High-fat diet versus chow in wild-type mouse liver

Wild-type mice were fed a high-fat diet or standard chow for several months, and their livers were compared by label-free proteomics. Prolonged fat overnutrition in mice leads to obesity and hepatic lipid accumulation, the model used here for nonalcoholic fatty liver disease.

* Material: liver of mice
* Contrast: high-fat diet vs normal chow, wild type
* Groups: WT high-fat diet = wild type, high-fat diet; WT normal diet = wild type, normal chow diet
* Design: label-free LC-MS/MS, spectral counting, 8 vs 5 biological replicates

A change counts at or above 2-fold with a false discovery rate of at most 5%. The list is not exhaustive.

Of 2830 proteins compared, 7 were higher and 7 lower in “WT high-fat diet” than in “WT normal diet”.

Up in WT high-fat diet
* Abcd1, ATP-binding cassette sub-family D member 1; 13-fold, 8/8 agree, q=0.001
* Cyp2b9/Cyp2b19, Cytochrome P450 2B9; 11-fold, 8/8 agree, q=0.009
* Apoa4, Apolipoprotein A-IV; 4.3-fold, 8/8 agree, q=0.01
* Acot2, Acyl-coenzyme A thioesterase 2, mitochondrial; 4.1-fold, 8/8 agree, q=0.009
* Fn1, Fibronectin; 2.7-fold, 8/8 agree, q=0.009
* Rpl21, Large ribosomal subunit protein eL21; 2.3-fold, 8/8 agree, q=0.04
* Plin2, Perilipin-2; 2.3-fold, 8/8 agree, q=0.01

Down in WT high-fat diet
* Hsd3b5, NADPH-dependent 3-keto-steroid reductase Hsd3b5; 14-fold, 8/8 agree, q=0.02
* Cyp51a1, Lanosterol 14-alpha demethylase; 6.4-fold, 8/8 agree, q=0.03
* Cyp7b1, Cytochrome P450 7B1; 3.7-fold, 8/8 agree, q=0.009
* Gpd1l, Glycerol-3-phosphate dehydrogenase 1-like protein; 3.6-fold, 8/8 agree, q=0.02
* Cyp2c70, Cytochrome P450 2C70; 3.4-fold, 8/8 agree, q=0.005
* Cyp4a12a, Cytochrome P450 4A12A; 2.6-fold, 8/8 agree, q=0.009
* Cyp1a2, Cytochrome P450 1A2; 2.1-fold, 8/8 agree, q=0.03

Proteins handling fatty acids rise on the high-fat diet, including the peroxisomal transporter Abcd1, the thioesterase Acot2 and the lipid droplet coat protein perilipin-2. Cyp51a1, an enzyme of cholesterol synthesis, falls, as do several sex-biased liver enzymes (Hsd3b5, Cyp7b1, Cyp4a12a), a shift often reported in fatty livers of obese mice.